# Glycine max LOC100812958 PCI domain-containing protein

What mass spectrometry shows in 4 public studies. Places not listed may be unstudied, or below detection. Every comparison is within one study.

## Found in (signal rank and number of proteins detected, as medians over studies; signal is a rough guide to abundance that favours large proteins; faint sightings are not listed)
  root [no. 2100 of 5500 (1 study)]
  alternative protein food [no. 2100 of 4300 (1 study)]
  radicle [no. 1900 of 3100 (1 study)]
  seed [no. 2100 of 3500 (1 study)]